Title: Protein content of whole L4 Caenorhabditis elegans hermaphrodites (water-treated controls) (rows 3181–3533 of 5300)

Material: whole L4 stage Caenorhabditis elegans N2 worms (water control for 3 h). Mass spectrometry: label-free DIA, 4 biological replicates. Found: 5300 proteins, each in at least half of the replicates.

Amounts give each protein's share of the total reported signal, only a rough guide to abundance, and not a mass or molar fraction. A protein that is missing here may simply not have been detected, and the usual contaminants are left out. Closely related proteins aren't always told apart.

SH3 domain-containing protein (F49E2.2a): 22 ppm; F15B9.8: 22 ppm; Arginyl-tRNA--protein transferase 1 (K07A1.9a): 22 ppm; UBA domain-containing protein (F49C12.9): 22 ppm; VPS37 C-terminal domain-containing protein (CD4.4): 22 ppm; t-SNARE coiled-coil homology domain-containing protein (T10H9.3): 22 ppm; F42A10.3: 22 ppm; Trafficking protein particle complex subunit (F36D4.2): 22 ppm; Acyl-coenzyme A oxidase acox-1.4 (acox-1.4): 22 ppm; alpha-1,2-Mannosidase (D2030.1): 22 ppm; R3H-assoc domain-containing protein (Y46G5A.18a): 22 ppm; Pinin_SDK_memA domain-containing protein (R186.7): 22 ppm; Y48B6A.6a: 22 ppm; Putative endoplasmic reticulum metallopeptidase 1-B (C44B7.11): 22 ppm; Protein kinase domain-containing protein (B0496.3a): 22 ppm; Y50E8A.16: 22 ppm; Piezo-type mechanosensitive ion channel component 1 (pezo-1): 22 ppm.
alpha-1,2-Mannosidase (T03G11.4): 22 ppm; Probable DNA-directed RNA polymerases I and III subunit RPAC2 (rpac-19): 22 ppm; zf-C2HC5 domain-containing protein (Y53F4B.15): 22 ppm; Serine/threonine-protein phosphatase 4 catalytic subunit 1 (pph-4.1): 22 ppm; ABC transporter ced-7 (ced-7): 22 ppm; Splicing factor 3B subunit 4 (sap-49): 22 ppm; Putative cytochrome P450 CYP13A2 (cyp-13A2): 22 ppm; Y95D11A.1: 22 ppm; Trafficking protein particle complex subunit 5 (Y57A10A.16): 22 ppm; DB domain-containing protein (C42D4.3): 22 ppm; ANK_REP_REGION domain-containing protein (T22D2.1): 22 ppm; Probable gamma-butyrobetaine dioxygenase (gbh-1): 22 ppm; BED-type domain-containing protein (B0035.1a): 22 ppm; PHD-type domain-containing protein (F53H1.4a): 22 ppm; Probable tyrosine-protein phosphatase pir-2 (pir-2): 22 ppm; R11.1: 22 ppm; NifU_N domain-containing protein (Y45F10D.4): 22 ppm.
C50F2.4: 22 ppm; Exocyst complex component 5 (sec-10): 22 ppm; F16H6.10: 22 ppm; K02F3.3: 22 ppm; Fatty acid-binding protein homolog 1 (lbp-1): 22 ppm; MINDY_DUB domain-containing protein (Y55F3AM.9a): 22 ppm; Serine/threonine-protein kinase RIO3 (riok-3): 22 ppm; R10H10.3: 22 ppm; T24B8.1b: 22 ppm; F38A5.7: 22 ppm; JmjC domain-containing protein (C27F2.9): 22 ppm; Y54E10A.2: 22 ppm; Double-stranded RNA-specific adenosine deaminase adr-2 (adr-2): 22 ppm; F-box domain-containing protein (T28B4.1a): 22 ppm; Mediator of RNA polymerase II transcription subunit 17 (mdt-17): 22 ppm; Thioredoxin domain-containing protein (C30H6.8): 22 ppm; Lipase_GDSL domain-containing protein (F36A2.9a): 22 ppm.
H19N07.3a: 22 ppm; C-type lectin domain-containing protein (Y46C8AL.5): 22 ppm; MYND-type domain-containing protein (ZC8.3): 22 ppm; F-box domain-containing protein (C06H5.1): 22 ppm; Dipeptidyl peptidase family member 3 (K02F2.1a): 22 ppm; F49E10.2a: 22 ppm; Chromosome segregation and cytokinesis defective protein 1 (csc-1): 22 ppm; F33D11.9b: 22 ppm; Cytokinesis defective protein 7 (cyk-7): 22 ppm; Y48A6B.13g: 22 ppm; Cuticle collagen 49 (col-49): 21 ppm; Probable beta-mannosidase (C33G3.4): 21 ppm; UPF0046 protein K07C11.7 (K07C11.7): 21 ppm; F36F2.3a: 21 ppm; DNA polymerase delta catalytic subunit (F10C2.4): 21 ppm; Vacuolar protein sorting-associated protein 26 (vps-26): 21 ppm; Aldose 1-epimerase (C01B4.6): 21 ppm.
SAM-dependent MTase TRM10-type domain-containing protein (F25H8.1a): 21 ppm; Na(+)/H(+) exchanger protein 2 (nhx-2): 21 ppm; Protein-lysine N-methyltransferase CELE_F29B9.1 (F29B9.1): 21 ppm; V-type proton ATPase subunit B 2 (spe-5): 21 ppm; CUB_2 domain-containing protein (C32H11.12): 21 ppm; WD repeat-containing protein 55 (Y44F5A.1): 21 ppm; Y62F5A.9: 21 ppm; F13G3.7a: 21 ppm; Protein npp-24 (npp-24): 21 ppm; Abhydrolase_2 domain-containing protein (K04G2.5a): 21 ppm; F43B10.2a: 21 ppm; SWI/SNF chromatin remodeling complex core catalytic subunit swsn-4 (swsn-4): 21 ppm; F47B7.7b: 21 ppm; E3 ubiquitin-protein ligase wwp-1 (wwp-1): 21 ppm; R07E5.3: 21 ppm; Serine/threonine-protein kinase pak-1 (pak-1): 21 ppm; F55A12.5: 21 ppm.
Y50D4B.4a: 21 ppm; F21G4.2: 21 ppm; Malectin domain-containing protein (F44E2.10): 21 ppm; C17H12.2: 21 ppm; Y43F8B.3g: 21 ppm; F35B12.7: 21 ppm; Y71F9AR.4: 21 ppm; MHD domain-containing protein (F53H8.1): 21 ppm; M28.8: 21 ppm; Alpha,alpha-trehalose-phosphate synthase [UDP-forming] 1 (tps-1): 21 ppm; C27F2.4: 21 ppm; Protein cornichon homolog 1 (cni-1): 21 ppm; T13F2.7: 21 ppm; Probable cleavage and polyadenylation specificity factor subunit 2 (cpsf-2): 21 ppm; HMA domain-containing protein (ZK652.11): 21 ppm; Y37D8A.11a: 21 ppm; N-acetyltransferase domain-containing protein (R13D11.4a): 21 ppm.
RNA-binding protein rnp-1 (rnp-1): 21 ppm; D2045.9: 21 ppm; DB domain-containing protein (F35B3.4): 21 ppm; Kinetochore-associated protein rod-1 (rod-1): 21 ppm; Peptidyl-prolyl cis-trans isomerase (C34D4.12a): 21 ppm; Autophagy-related protein 2 (atg-2): 21 ppm; T05F1.10: 21 ppm; DUF1794 domain-containing protein (C55A6.12a): 21 ppm; Solute carrier organic anion transporter family member (Y32F6B.1): 21 ppm; T04A11.1: 21 ppm; USP domain-containing protein (E01B7.1): 21 ppm; DNA-(apurinic or apyrimidinic site) lyase (R09B3.1a): 21 ppm; DUF1768 domain-containing protein (C23G10.8): 21 ppm; Probable 26S proteasome regulatory subunit rpn-6.2 (rpn-6.2): 21 ppm; F36A2.2: 21 ppm; Protein mel-28 (mel-28): 21 ppm; Tyrosine-protein kinase (C35E7.10a): 21 ppm.
DFDF domain-containing protein (R05D11.8): 21 ppm; Ack-related non-receptor tyrosine kinase (ark-1): 21 ppm; START domain-containing protein (T28D6.7): 21 ppm; Oxidored_FMN domain-containing protein (F17A9.5): 21 ppm; Y71H2AM.6a: 21 ppm; RING finger protein nhl-1 (nhl-1): 21 ppm; F26A3.1: 21 ppm; ZC477.3a: 21 ppm; Trehalose-phosphatase (gob-1): 21 ppm; C10B5.3: 21 ppm; Beta-lactamase domain-containing protein (Y45F10D.11a): 21 ppm; Peptidase_S24 domain-containing protein (C24H11.6): 21 ppm; Globin-like protein (glb-1): 21 ppm; R07E5.7: 21 ppm; Thioredoxin (Y44E3A.3): 21 ppm; Putative cytosolic 5'-nucleotidase 3 (F25B5.3): 21 ppm; Cell division cycle protein 16 homolog (emb-27): 21 ppm.
Y51A2D.7b: 21 ppm; Chromatin-remodeling complex ATPase chain isw-1 (isw-1): 21 ppm; ShKT domain-containing protein (C15F1.1b): 21 ppm; Suf domain-containing protein (F28C6.6): 21 ppm; Putative UDP-glucuronosyltransferase ugt-13 (H23N18.1): 20 ppm; Leucine carboxyl methyltransferase 1 (lcmt-1): 20 ppm; Golgin-84 (golg-5): 20 ppm; Protein let-653 (let-653): 20 ppm; Aldedh domain-containing protein (F42G9.5a): 20 ppm; Protein dct-6 (dct-6): 20 ppm; DNA repair protein RAD51 homolog (Y43C5A.6a): 20 ppm; C24B9.3: 20 ppm; Trehalase (W05E10.4b): 20 ppm; Uncharacterized protein B0272.4 (B0272.4): 20 ppm; START domain-containing protein (C06H2.2): 20 ppm; Queuine tRNA-ribosyltransferase catalytic subunit (tgt-1): 20 ppm; PWI domain-containing protein (W04D2.6a): 20 ppm.
Protein pad-1 (pad-1): 20 ppm; Protein pelota homolog (pelo-1): 20 ppm; Cytochrome P450 family (C50H11.15): 20 ppm; T21B10.3: 20 ppm; SWI/SNF chromatin remodeling complex subunit swsn-7 (swsn-7): 20 ppm; C18B12.6: 20 ppm; SHC-transforming protein homolog 1 (shc-1): 20 ppm; Col_cuticle_N domain-containing protein (ZK265.2): 20 ppm; Aldehyde dehydrogenase (T08B1.3): 20 ppm; R148.2: 20 ppm; Carboxylic ester hydrolase (K07C11.4): 20 ppm; C36B1.11: 20 ppm; DUF148 domain-containing protein (C32H11.11): 20 ppm; Y51A2D.13a: 20 ppm; Ku domain-containing protein (Y47D3A.4): 20 ppm; F12F6.1: 20 ppm; Uncharacterized protein B0361.3 (B0361.3): 20 ppm.
Putative nudix hydrolase 7 (ndx-7): 20 ppm; Dual oxidase 1 (bli-3): 20 ppm; F01G4.4a: 20 ppm; Galectin (C53D6.7): 20 ppm; M03F4.6: 20 ppm; Y51H7C.7: 20 ppm; PINc domain-containing protein (Y54F10AL.2a): 20 ppm; Col_cuticle_N domain-containing protein (Y11D7A.11): 20 ppm; Y105E8A.3: 20 ppm; F27D9.6: 20 ppm; PH domain-containing protein (Y37D8A.25): 20 ppm; Maestro heat-like repeat-containing protein family member 1 homolog (hpo-27): 20 ppm; R03E1.2: 20 ppm; SNF2_N domain-containing protein (C25F9.4): 20 ppm; Nuclear speckle splicing regulatory protein 1 homolog (ccdc-55): 20 ppm; Y39A3CL.1: 20 ppm; Endoribonuclease endu-1 (endu-1): 20 ppm.
Cytochrome P450 family (K07C6.5): 20 ppm; C34C12.5: 20 ppm; Tr-type G domain-containing protein (F46B6.6a): 20 ppm; Synaptotagmin-1 (snt-1): 20 ppm; F54C9.3: 20 ppm; Nonsense-mediated mRNA decay factor SMG9 (smg-9): 20 ppm; Fe2OG dioxygenase domain-containing protein (C14B1.10): 20 ppm; LUC7-related splicing factor homolog (luc-7L): 20 ppm; TPR_REGION domain-containing protein (K09A9.6a): 20 ppm; F10E7.4: 20 ppm; Protein kinase domain-containing protein (C39H7.1): 20 ppm; Thioredoxin reductase 1 (trxr-1): 20 ppm; T20F10.2a: 20 ppm; Lipid droplet-regulating VLDL assembly factor AUP1 homolog (F44B9.5): 20 ppm; Carn_acyltransf domain-containing protein (K11D12.4): 20 ppm; Fe-S_biosyn domain-containing protein (Y54G11A.9): 20 ppm; Trehalase (F15A2.2): 20 ppm, seen in 3 of 4.
C05E7.2: 20 ppm; F26E4.4: 20 ppm; E3 ubiquitin-protein ligase etc-1 (etc-1): 20 ppm; C46A5.6: 20 ppm; TLDc domain-containing protein (Y39A3CL.4a): 20 ppm; Rab GTPase-activating protein eat-17 (eat-17): 20 ppm; Y79H2A.1a: 20 ppm; Putative pachytene checkpoint protein 2 (pch-2): 20 ppm; R02D5.3: 20 ppm; Y87G2A.4: 20 ppm; Protein lin-10 (lin-10): 20 ppm; Piwi-like protein (K12B6.1): 20 ppm; Glyco_hydro_63 domain-containing protein (R03E9.2): 20 ppm; Cytochrome P450 family (B0213.14): 20 ppm; W03D8.8: 20 ppm; D1069.3b: 19 ppm; Phospholipase (C04G6.3): 19 ppm.
DUF4440 domain-containing protein (F19F10.3): 19 ppm; Putative neutral sphingomyelinase (T27F6.6): 19 ppm; SWI/SNF chromatin-remodeling accessory subunit 2 (swsn-2.2): 19 ppm; R07E3.6: 19 ppm; Dysbindin protein homolog (dsbn-1): 19 ppm; D1007.7: 19 ppm; F25G6.2: 19 ppm; C16C8.2: 19 ppm; Exocyst complex component 7 (C43E11.8): 19 ppm; UDP-glucuronosyltransferase (F39G3.1): 19 ppm; AMP-binding domain-containing protein (T08B1.6): 19 ppm; Ubiquinone biosynthesis O-methyltransferase, mitochondrial (Y57G11C.11a): 19 ppm; Solute carrier family 40 protein (Y37E3.16): 19 ppm, seen in 3 of 4; ZC449.5: 19 ppm; T23G11.7b: 19 ppm; Transcription factor unc-37 (unc-37): 19 ppm; F42C5.10: 19 ppm.
M60.2: 19 ppm; Probable cleavage and polyadenylation specificity factor subunit 1 (cpsf-1): 19 ppm; Y60A3A.18: 19 ppm; TIP41-like protein (C02C2.6): 19 ppm; Calcipressin-like protein (rcan-1): 19 ppm; Peroxidase mlt-7 (mlt-7): 19 ppm; Ribosomal RNA small subunit methyltransferase nep-1 (emg-1): 19 ppm; FMRF-Like Peptide (B0334.13): 19 ppm; Y45G5AM.3a: 19 ppm; F23B12.4a: 19 ppm; Y37H2A.14: 19 ppm; Y71G12B.9a: 19 ppm; Probable peptide chain release factor 1, mitochondrial (mtrf-1L): 19 ppm; PolyA-specific ribonuclease subunit panl-2 (panl-2): 19 ppm; Probable protein phosphatase methylesterase 1 (B0464.9): 19 ppm; Transcription factor dcp-66 (dcp-66): 19 ppm; Phosphatidylinositol-4,5-bisphosphate 4-phosphatase (Y71H2AM.2): 19 ppm.
C09G12.9: 19 ppm; Bromo domain-containing protein (F59E12.1): 19 ppm; C56C10.10: 19 ppm; Col_cuticle_N domain-containing protein (F26F12.1): 19 ppm; ABC1 domain-containing protein (Y32H12A.7): 19 ppm; F-box domain-containing protein (T12B5.11): 19 ppm; CUB_2 domain-containing protein (F35E12.6): 19 ppm; Torsin-like protein (ooc-5): 19 ppm; K08E7.5a: 19 ppm; Amyloid-beta-like protein (apl-1): 19 ppm; C44C1.4: 19 ppm; C39E9.8a: 19 ppm; Cathepsin B-like cysteine proteinase 5 (cpr-5): 19 ppm; Y67H2A.5: 19 ppm; Serine/threonine-protein phosphatase 4 regulatory subunit 1 (ppfr-1): 19 ppm; D2085.5k: 19 ppm; DNA mismatch repair protein (Y47G6A.11): 19 ppm.
Spastin homolog (spas-1): 19 ppm; Peroxisome assembly protein 12 (prx-12): 19 ppm; GTPase Era, mitochondrial (eral-1): 19 ppm; Peptidase_M3 domain-containing protein (Y67H2A.7a): 19 ppm; SERPIN domain-containing protein (C03G6.19): 19 ppm; Y39G10AR.12a: 19 ppm; Str_synth domain-containing protein (T12G3.4): 19 ppm; Golgi SNAP receptor complex member 1 (gos-28): 19 ppm; Y71H2B.7: 19 ppm; Transducer of Cdc42-dependent actin assembly protein 1 homolog (toca-1): 19 ppm; Protein kinase domain-containing protein (F52C12.6a): 19 ppm; N-acetyltransferase domain-containing protein (F40F4.7): 19 ppm; TUG-UBL1 domain-containing protein (B0024.10): 19 ppm; C16C2.2a: 19 ppm; AP-1 complex subunit mu-1-I (unc-101): 19 ppm; F26D2.2: 19 ppm; Guanine nucleotide-binding protein alpha-16 subunit (gpa-16): 19 ppm.
Probable type I inositol 1,4,5-trisphosphate 5-phosphatase (ipp-5): 19 ppm; Ground-like domain-containing protein (T18H9.1b): 19 ppm; Splicing factor Cactin (cacn-1): 19 ppm; Cell division cycle protein 23 homolog (mat-3): 19 ppm; Smu-1 suppressor of mec-8 and unc-52 protein (smu-1): 19 ppm; F35C5.9: 19 ppm; Probable U3 small nucleolar RNA-associated protein 11 (C16C10.2): 19 ppm; C15C6.3: 19 ppm; Tyrosine-protein kinase receptor ver-3 (ver-3): 18 ppm; PIPK domain-containing protein (F55A12.3): 18 ppm; Alpha/beta hydrolase domain-containing protein aho-3 (aho-3): 18 ppm; F29D10.4: 18 ppm; F59E12.9: 18 ppm; R08D7.4b: 18 ppm; GRIP and coiled-coil domain-containing protein 2 (gcc-2): 18 ppm; Phosphatidylinositol-3,5-bisphosphate 3-phosphatase mtm-1 (mtm-1): 18 ppm; WD_REPEATS_REGION domain-containing protein (F53C11.7): 18 ppm.
F41B4.1: 18 ppm; Putative UDP-glucuronosyltransferase ugt-19 (K08B4.3): 18 ppm; F13G3.11: 18 ppm; Exocyst complex component 3 (sec-6): 18 ppm; Probable DNA-directed RNA polymerase II subunit RPB11 (rpb-11): 18 ppm; Bromodomain-containing protein bet-1 (bet-1): 18 ppm; Tetraspanin (C25G6.2): 18 ppm; C03H5.1: 18 ppm; Putative glucosylceramidase 3 (gba-3): 18 ppm; C49A9.2: 18 ppm; Endo\/exonuclease\/phosphatase domain-containing protein (R17.2): 18 ppm; WD_REPEATS_REGION domain-containing protein (F32H2.4): 18 ppm; Cytoplasmic FMR1-interacting protein homolog (gex-2): 18 ppm; Ubiquitin carboxyl-terminal hydrolase usp-48 (usp-48): 18 ppm; Neurexin-related protein bam-2 (bam-2): 18 ppm; T28B8.1: 18 ppm; Methyltransferase-like protein (ZK1058.5): 18 ppm.
HD domain-containing protein (F45F2.9): 18 ppm; Y69A2AR.1a: 18 ppm; Fe2OG dioxygenase domain-containing protein (C17G10.1): 18 ppm; Fcf2 domain-containing protein (Y49F6B.2): 18 ppm; Exo84_C domain-containing protein (Y105E8B.2a): 18 ppm; Neprilysin-2 (nep-2): 18 ppm; W04B5.4: 18 ppm; Condensin complex subunit capg-1 (capg-1): 18 ppm; Exocyst complex component 4 (sec-8): 18 ppm; HECT domain-containing protein (Y48G8AL.1a): 18 ppm; Paired amphipathic helix protein sin-3 (sin-3): 18 ppm; G protein gamma domain-containing protein (F08B6.2): 18 ppm; Multidrug resistance protein mrp-7 (mrp-7): 18 ppm; Y18H1A.4: 18 ppm; Autophagy-related protein 18 (atg-18): 18 ppm; F22D6.2: 18 ppm; T04D1.4: 18 ppm.
Uncharacterized protein F37A4.2 (F37A4.2): 18 ppm; F01D5.10: 18 ppm; NAD kinase 2, mitochondrial (Y17G7B.10a): 18 ppm; Calcium-transporting ATPase (K11D9.2a): 18 ppm; C44B12.1: 18 ppm; KH domain-containing protein (C23H3.3b): 18 ppm; DNA-directed RNA polymerase (Y105E8A.23b): 18 ppm; Trafficking protein particle complex subunit 3 homolog (trpp-3): 18 ppm; C17H12.13a: 18 ppm; Peptidyl-prolyl cis-trans isomerase (Y48C3A.16): 18 ppm; Serine/threonine-protein kinase dkf-1 (dkf-1): 18 ppm; MFS domain-containing protein (Y15E3A.4): 18 ppm; Putative nudix hydrolase 6 (ndx-6): 18 ppm.